== Homo sapiens VPS4A – Vacuolar protein sorting-associated protein 4A [Q9UN37] (entries 1 to 271 of 814) ==

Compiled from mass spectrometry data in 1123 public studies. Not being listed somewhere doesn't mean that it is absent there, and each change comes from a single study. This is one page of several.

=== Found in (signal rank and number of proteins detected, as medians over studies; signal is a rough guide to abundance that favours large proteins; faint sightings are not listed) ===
- head and neck squamous cell carcinoma tumor | rank 330 of 9200 (1 study)
- SU-DIPGXIII cells | rank 240 of 2600 (1 study)
- VL-17A cells | rank 480 of 6100 (1 study)
- RC-K8 cells | rank 580 of 7800 (1 study)
- HMy2.C1R cells | rank 680 of 7700 (1 study)
- MAST109 cells | rank 800 of 8700 (1 study)
- Mast97 cells | rank 820 of 8700 (1 study)
- OV81.2 cells | rank 760 of 7200 (1 study)
- 1321N1 cells | rank 950 of 11000 (1 study)
- OECM-1 cells | rank 780 of 6700 (1 study)
- SiHa cells (Homo sapiens with Human papillomavirus type 16) | rank 620 of 3900 (1 study)
- H1792 cells | rank 540 of 2900 (1 study)
- KCNR cells | rank 960 of 8700 (1 study)
- articular chondrocytes | rank 880 of 7200 (1 study)
- blood | rank 610 of 3400 (1 study)
- iPSC-derived retinal pigment epithelium | rank 970 of 7600 (1 study)
- NCI-H1568 cells | rank 950 of 7200 (1 study)
- MD55A3 cells | rank 990 of 7700 (1 study)
- MNT-1 cells | rank 860 of 5800 (2 studies, 820 to 910)
- LS1034 cells | rank 1000 of 7900 (1 study)
- CD34+ hematopoietic stem/progenitor cells | rank 970 of 7000 (1 study)
- H1299 cells | rank 1100 of 7300 (3 studies, 990 to 2400)
- RPMI-8226 cells | rank 990 of 6200 (2 studies, 680 to 1300)
- vertebra bone marrow | rank 950 of 5400 (1 study)
- A375R cells | rank 980 of 5600 (1 study)
- oocytes | rank 570 of 1900 (1 study)
- kidney tubular epithelial cells | rank 1300 of 9200 (1 study)
- premotor cortex | rank 810 of 3700 (1 study)
- SK-MEL-147 cells | rank 1200 of 8000 (1 study)
- temporal cortex | rank 960 of 4800 (2 studies, 810 to 1100)
- NCI-H292 cells | rank 1100 of 6000 (1 study)
- QBI-293 cells | rank 1200 of 7000 (1 study)
- HL-60 cells | rank 1100 of 5700 (3 studies, 930 to 2300)
- embryoid bodies | rank 1200 of 7200 (1 study)
- U-87 MG cells | rank 1300 of 7900 (2 studies, 880 to 1700)
- SEM cells | rank 1300 of 8100 (1 study)
- A549 cells (Homo sapiens with Simian adenovirus Y25 with Severe acute respiratory syndrome coronavirus 2) | rank 1200 of 6400 (1 study)
- pluripotent stem cell-derived neurons | rank 920 of 4100 (1 study)
- skin tumor | rank 1200 of 6500 (1 study)
- urine | rank 610 of 1700 (8 studies, middle half 530 to 720)
- iPSC-derived midbrain progenitor cells | rank 1200 of 6700 (1 study)
- MRC-5 cells (Homo sapiens with Simian adenovirus Y25 with Severe acute respiratory syndrome coronavirus 2) | rank 1100 of 5900 (1 study)
- prefrontal cortex | rank 1400 of 8500 (1 study)
- HFFF-TERT fibroblasts (Homo sapiens with human cytomegalovirus) | rank 1200 of 5800 (1 study)
- hESC-derived organoids | rank 1300 of 7200 (1 study)
- GSC456 glioblastoma stem cells | rank 1300 of 7000 (1 study)
- bone marrow stromal stem cells | rank 940 of 3700 (1 study)
- valve interstitial cells | rank 1400 of 7600 (1 study)
- HEK293T cells (Homo sapiens with Severe acute respiratory syndrome coronavirus 2) | rank 1100 of 5200 (1 study)
- MO3.13 cells | rank 800 of 2600 (2 studies, 470 to 1100)
- Purkinje cells | rank 930 of 3400 (1 study)
- melanoma | rank 1400 of 7300 (3 studies, 560 to 2100)
- prostate cancer organoids | rank 1400 of 7100 (1 study)
- sensorimotor cortex | rank 910 of 3200 (1 study)
- NCI-H2030 cells | rank 1200 of 5600 (2 studies, 900 to 1500)
- aortic endothelial cells | rank 1300 of 6100 (2 studies, 960 to 1600)
- CA1 region of hippocampus | rank 1200 of 5300 (1 study)
- sperm | rank 1200 of 5000 (5 studies, 990 to 3500)
- endothelial colony forming cells | rank 1500 of 8300 (1 study)
- Expi293F cells | rank 970 of 3400 (1 study)
- RKO cells | rank 1200 of 5200 (9 studies, middle half 1100 to 1400)
- LNCaP AI cells | rank 1400 of 6700 (1 study)
- HUVEC-CS cells | rank 1300 of 5900 (1 study)
- EBC-1 cells | rank 1200 of 5000 (2 studies, 1000 to 1300)
- middle temporal gyrus | rank 950 of 3200 (1 study)
- A549-hACE2 cells (Homo sapiens with Severe acute respiratory syndrome coronavirus 2) | rank 1400 of 6700 (1 study)
- cardiac endothelial cells | rank 1500 of 8400 (1 study)
- KM12L4a cells | rank 1300 of 5600 (1 study)
- lung endothelial cells | rank 1600 of 8500 (1 study)
- cerebral organoids | rank 1300 of 5700 (8 studies, middle half 1100 to 1700)
- A549-hACE2 cells | rank 1400 of 6700 (1 study)
- embryo | rank 590 of 1200 (1 study)
- red blood cells | rank 490 of 840 (1 study)
- intestine | rank 870 of 2600 (1 study)
- aortic smooth muscle cells | rank 1200 of 5300 (1 study)
- NALM-6 cells | rank 1500 of 8100 (1 study)
- T-ALL cells | rank 1200 of 4800 (2 studies, 290 to 2100)
- GP2d cells | rank 1400 of 6200 (1 study)
- CD8+ CAR-T cells | rank 1400 of 6400 (1 study)
- dentate gyrus | rank 1200 of 4900 (1 study)
- medulloblastoma tumor | rank 1600 of 8300 (1 study)
- iPSC-derived dopaminergic neurons | rank 1600 of 8800 (1 study)
- hippocampus | rank 1100 of 4100 (4 studies, 980 to 1500)
- pelvis bone marrow | rank 1300 of 5500 (1 study)
- motor cortex | rank 970 of 3000 (1 study)
- cerebral cortex | rank 1300 of 5500 (5 studies, 1300 to 2400)
- AGS cells | rank 1300 of 5300 (3 studies, 1300 to 2000)
- vertebra | rank 1300 of 5700 (1 study)
- neural stem cells | rank 1600 of 8400 (2 studies, 1200 to 2000)
- kidney endothelial cells | rank 1600 of 8500 (1 study)
- AMO-1 cells | rank 1100 of 3900 (2 studies, 750 to 1500)
- meibomian gland carcinoma cells | rank 1100 of 3800 (1 study)
- LS180 cells | rank 1900 of 11000 (1 study)
- brain endothelial cells | rank 1700 of 8500 (1 study)
- BxPC-3 cells | rank 1000 of 3400 (2 studies)
- BLM cells | rank 1600 of 7700 (1 study)
- blood outgrowth endothelial cells | rank 1600 of 8300 (1 study)
- KMS-34 cells | rank 1200 of 4700 (1 study)
- 2-cell embryo | rank 1400 of 6100 (1 study)
- induced neurons | rank 1400 of 5900 (5 studies, 1200 to 3100)
- TIG-3 cells | rank 1500 of 6700 (1 study)
- stem cell-derived cerebral organoids | rank 1400 of 5600 (1 study)
- SW620 cells | rank 1300 of 5000 (6 studies, 770 to 1500)
- iPSC-derived neural cells | rank 1700 of 8300 (1 study)
- iPSC-derived neurons | rank 1500 of 6800 (6 studies, 760 to 2100)
- Panc 10.05 cells | rank 1400 of 5500 (1 study)
- PEO1 cells | rank 1500 of 6300 (1 study)
- JJN-3 cells | rank 1700 of 8400 (1 study)
- AC16 cells (Homo sapiens with Severe acute respiratory syndrome coronavirus 2) | rank 1200 of 4400 (1 study)
- memory T cells | rank 1400 of 5500 (1 study)
- OV231 cells | rank 1600 of 7200 (1 study)
- iPSC-derived endothelial cells | rank 1600 of 6700 (1 study)
- H460 cells | rank 1500 of 6500 (1 study)
- carotid atherosclerotic plaque | rank 1300 of 4400 (1 study)
- bronchial epithelial cells (Homo sapiens with Severe acute respiratory syndrome-related coronavirus) | rank 1400 of 5400 (1 study)
- skeletal muscle | rank 1000 of 2700 (11 studies, middle half 930 to 1100)
- pancreatic β-like cell spheroids | rank 930 of 2400 (1 study)
- BT-20 cells | rank 1500 of 6000 (2 studies, 1400 to 1600)
- OCI-Ly1 cells | rank 1700 of 7900 (1 study)
- bronchoalveolar lavage fluid | rank 1300 of 4600 (1 study)
- naive T cells | rank 1400 of 5400 (1 study)
- MFM223 and MDA-MB-231 cells | rank 1600 of 6900 (1 study)
- pelvis | rank 1400 of 5400 (1 study)
- liver endothelial cells | rank 1800 of 8400 (1 study)
- trophectoderm-like cells | rank 1800 of 8600 (1 study)
- subcutaneous adipose tissue | rank 1400 of 4800 (2 studies, 1200 to 1500)
- differentiated neural progenitor cells | rank 1500 of 5900 (1 study)
- blood platelets | rank 1100 of 3200 (3 studies, 1000 to 2400)
- JeKo-1 cells | rank 1500 of 5500 (1 study)
- SW1990 cells | rank 1600 of 7000 (1 study)
- foreskin fibroblasts | rank 1400 of 4900 (2 studies, 1300 to 1400)
- EA.hy926 cells | rank 1700 of 7900 (2 studies, 1500 to 1900)
- dermal fibroblasts | rank 1500 of 5700 (9 studies, middle half 1200 to 1900)
- U251 cells | rank 1400 of 5400 (3 studies, 1300 to 2200)
- RCC4 cells | rank 1600 of 6300 (1 study)
- gingival fibroblasts (Homo sapiens with Human alphaherpesvirus 1) | rank 1400 of 5200 (1 study)
- NCI-H1975 cells | rank 1800 of 7900 (1 study)
- soleus muscle | rank 1400 of 4700 (2 studies, 1100 to 1600)
- iPSC-derived cardioids | rank 1300 of 4600 (1 study)
- medulloblastoma | rank 1800 of 7700 (2 studies, 1600 to 2000)
- entorhinal cortex | rank 1400 of 4800 (1 study)
- limbal epithelial stem cells | rank 1300 of 4100 (1 study)
- lymphoma cell lines | rank 1900 of 9100 (1 study)
- OVCAR-8 cells | rank 1600 of 6000 (3 studies, 1600 to 2400)
- BT40 cells | rank 1400 of 4600 (1 study)
- brain organoids (Homo sapiens with Oropouche virus) | rank 1500 of 5200 (1 study)
- bronchial epithelial cells | rank 1500 of 5500 (1 study)
- substantia nigra | rank 1500 of 5000 (2 studies, 1300 to 1700)
- bronchial epithelial cells (Homo sapiens with Severe acute respiratory syndrome coronavirus 2) | rank 1500 of 5400 (1 study)
- A549 cells (Homo sapiens with Severe acute respiratory syndrome coronavirus 2) | rank 1300 of 4100 (4 studies, 1200 to 1600)
- testis | rank 1300 of 3900 (2 studies, 1100 to 1400)
- choroid plexus organoids | rank 1600 of 6300 (1 study)
- white matter | rank 1200 of 3600 (3 studies, 780 to 1400)
- D283 Med cells | rank 2000 of 9600 (1 study)
- OPM-2 cells | rank 1900 of 8100 (1 study)
- A549-ACE2 cells (Homo sapiens with Severe acute respiratory syndrome-related coronavirus) | rank 1600 of 5700 (1 study)
- lung adenocarcinoma cells | rank 1700 of 7100 (2 studies, 1700 to 1800)
- iPSC-derived neuronal cells | rank 1800 of 7600 (1 study)
- Jurkat cells | rank 1700 of 6300 (16 studies, middle half 1100 to 1800)
- type 2 skeletal muscle fibers | rank 910 of 1900 (1 study)
- maternal-fetal contact region | rank 730 of 1200 (1 study)
- A549-ACE2 cells (Homo sapiens with Severe acute respiratory syndrome coronavirus 2) | rank 1600 of 5700 (3 studies, 1300 to 2000)
- K562 cells | rank 1700 of 6100 (21 studies, middle half 1500 to 1900)
- germinal vesicle oocytes | rank 1600 of 6000 (1 study)
- kidney tubules | rank 1500 of 5000 (1 study)
- mature monocyte-derived dendritic cells | rank 1300 of 3800 (1 study)
- BJ fibroblasts | rank 1100 of 2500 (1 study)
- HAP1 cells | rank 1800 of 7100 (11 studies, middle half 1600 to 2000)
- intestinal organoid monolayers (Homo sapiens with microbial community) | rank 1700 of 6300 (1 study)
- pancreatic neuroendocrine neoplasm | rank 1800 of 7000 (1 study)
- A549-ACE2 cells | rank 1600 of 5700 (3 studies, 1300 to 2300)
- patient-derived tumoroids | rank 1700 of 6600 (1 study)
- MCF7 and T47D cells | rank 1800 of 7400 (1 study)
- HEK293T cells | rank 1600 of 5600 (39 studies, middle half 1200 to 2000)
- HD-MB03 cells | rank 1400 of 4300 (2 studies, 1100 to 1800)
- retinal pigment epithelium | rank 1800 of 7100 (1 study)
- LGG275 astrocytoma cells | rank 1600 of 5300 (1 study)
- U1 cells (Homo sapiens with Human immunodeficiency virus 1) | rank 1700 of 6400 (1 study)
- MDA-MB-415 cells | rank 1400 of 4000 (1 study)
- skeletal muscle fibers | rank 970 of 2000 (2 studies, 870 to 1100)
- BT-549 cells | rank 1800 of 7000 (3 studies, 1300 to 2500)
- MEG-01 cells | rank 1900 of 7400 (1 study)
- SK-N-BE(2) cells | rank 1800 of 6600 (2 studies, 1300 to 2300)
- iPSC-derived cardiac cells | rank 1800 of 6800 (1 study)
- SK-MEL-2 cells | rank 1800 of 6600 (1 study)
- iPSC-derived cortical neurons | rank 1600 of 5500 (2 studies, 1300 to 2000)
- SK-N-SH cells (Homo sapiens with Severe acute respiratory syndrome coronavirus 2) | rank 1500 of 4600 (1 study)
- liver metastasis | rank 1900 of 7000 (1 study)
- colon goblet cells | rank 1800 of 6800 (1 study)
- A375 cells | rank 1700 of 6000 (13 studies, middle half 1300 to 2000)
- KM12 cells | rank 1600 of 5500 (2 studies, 1300 to 2000)
- iPSC-derived macrophages | rank 1500 of 4500 (4 studies, 1300 to 2300)
- brain | rank 1500 of 4500 (4 studies, 1100 to 1900)
- right atrium | rank 1600 of 5200 (2 studies, 1300 to 1900)
- BE(2)-C cells | rank 1600 of 5400 (2 studies, 1200 to 2100)
- induced pluripotent stem cells | rank 2000 of 7700 (14 studies, middle half 1400 to 2400)
- infected red blood cells (Plasmodium falciparum with Homo sapiens) | rank 980 of 1900 (1 study)
- SH-SY5Y cells | rank 1900 of 7500 (13 studies, middle half 1800 to 2300)
- mesenchymal stem cells | rank 1800 of 6300 (3 studies, 1100 to 2200)
- pancreatic cancer cells | rank 1900 of 7000 (2 studies, 1200 to 2500)
- cardiac microtissues | rank 1200 of 2800 (1 study)
- MCF-7 cells | rank 1600 of 5200 (26 studies, middle half 1300 to 1900)
- MM.1S cells | rank 1700 of 5600 (8 studies, middle half 1300 to 1900)
- U2OS cells | rank 1800 of 6500 (14 studies, middle half 1600 to 2300)
- esophagus | rank 1700 of 5800 (3 studies, 1600 to 2800)
- HFF-1 cells (Homo sapiens with Monkeypox virus) | rank 1200 of 3000 (1 study)
- RPE1 cells | rank 1400 of 3700 (4 studies, 910 to 2600)
- perirhinal cortex | rank 1600 of 4900 (1 study)
- cortical plate | rank 1200 of 2600 (1 study)
- microglia | rank 1900 of 7200 (1 study)
- OKF6/TERT1 cells | rank 1500 of 4100 (1 study)
- 22Rv1 cells | rank 1600 of 5100 (8 studies, middle half 1400 to 2000)
- LN-18 cells | rank 1100 of 2300 (1 study)
- HCT-15 cells | rank 1800 of 5900 (2 studies, 1000 to 2500)
- cortical organoids | rank 1600 of 4900 (4 studies, 1400 to 2300)
- pancreatic islets | rank 1700 of 5800 (2 studies, 1600 to 1900)
- exocrine pancreas | rank 1700 of 5800 (2 studies, 1700 to 1800)
- adrenal gland | rank 1800 of 6300 (3 studies, 1300 to 2600)
- A2780 cells | rank 2000 of 7300 (3 studies, 1300 to 2200)
- EGI-1 cells | rank 1800 of 5800 (1 study)
- hTERT RPE-1 cells | rank 1900 of 7100 (3 studies, 1400 to 2500)
- NB4 cells | rank 1600 of 4900 (2 studies, 1400 to 1800)
- BJ-5ta cells | rank 1900 of 6400 (1 study)
- keratinocytes | rank 1500 of 4000 (5 studies, 470 to 2200)
- HEK293 cells | rank 1900 of 6500 (40 studies, middle half 1400 to 2300)
- HCT116 cells | rank 1800 of 5900 (24 studies, middle half 1600 to 2200)
- stem cell-derived islets | rank 1600 of 4700 (1 study)
- WM239A cells | rank 2000 of 7200 (1 study)
- SNU-C5 cells (Homo sapiens with Escherichia coli) | rank 2200 of 9100 (1 study)
- SK-MEL-28 cells | rank 2400 of 11000 (1 study)
- MRC-5 cells | rank 1600 of 4700 (2 studies, 1100 to 2100)
- kidney tubulointerstitium | rank 1900 of 6800 (1 study)
- AC16 cells | rank 1900 of 6500 (2 studies, 1600 to 2200)
- A549 cells (Homo sapiens with Influenza A virus) | rank 2000 of 7100 (4 studies, 1700 to 2500)
- parietal cortex | rank 1400 of 3700 (1 study)
- LP-1 cells | rank 2100 of 8100 (1 study)
- SW480 and SW620 cells | rank 1400 of 3700 (1 study)
- myotubes | rank 1400 of 3700 (2 studies, 490 to 2400)
- monocyte-derived mature dendritic cells | rank 1500 of 3900 (1 study)
- skull bone marrow | rank 1600 of 4300 (1 study)
- regulatory T cells | rank 1300 of 3100 (1 study)
- iPSC-derived astrocytes (Homo sapiens with JC polyomavirus) | rank 2100 of 7600 (1 study)
- skin | rank 1700 of 5000 (4 studies, 1300 to 2300)
- ARPE-19 cells | rank 1900 of 6600 (2 studies, 920 to 3000)
- thyroid gland | rank 1500 of 4100 (2 studies, 1500 to 1600)
- HUVEC | rank 1900 of 6300 (6 studies, 1300 to 2200)
- cancer cell lines | rank 2000 of 6900 (2 studies, 1900 to 2100)
- SNU-C5 cells | rank 2200 of 8000 (1 study)
- TT cells | rank 2200 of 8100 (1 study)
- SaOS-2 cells | rank 1800 of 5400 (2 studies, 860 to 2700)
- skull | rank 1600 of 4200 (2 studies, 1500 to 1600)
- lentoid bodies | rank 2300 of 8700 (1 study)
- PC-3 cells | rank 2000 of 6600 (8 studies, middle half 1600 to 2500)
- C-33 A cells | rank 900 of 1400 (1 study)
- T2 cells | rank 1700 of 4700 (1 study)
- SCaBER cells | rank 1800 of 5400 (1 study)
- pancreas | rank 1700 of 4500 (5 studies, 1400 to 2000)
- iPSC-derived microglia | rank 1700 of 4800 (4 studies, 1400 to 2800)
- Ewing sarcoma cells | rank 2100 of 7300 (1 study)
- peripheral blood mononuclear cells | rank 1900 of 6100 (4 studies, 1600 to 2600)
- H441 cells | rank 2200 of 7700 (2 studies, 2000 to 2300)
- conventional CD4+ T cells | rank 1400 of 3000 (1 study)
- MV4-11 cells | rank 2000 of 6300 (6 studies, 1400 to 2900)
- heart | rank 1600 of 4200 (3 studies, 890 to 2400)
- type 1 skeletal muscle fibers | rank 1100 of 1900 (1 study)
- LPS141 cells | rank 2000 of 6600 (1 study)
- iPSC-derived astrocytes | rank 2100 of 6800 (4 studies, 1300 to 2600)
- Ishikawa cells | rank 1800 of 5400 (2 studies, 1400 to 2300)
- HFE145 cells | rank 1200 of 2400 (1 study)
- Huh7 xenograft tumor (Homo sapiens with Mus musculus) | rank 1700 of 4400 (1 study)
- meninges | rank 1400 of 3100 (1 study)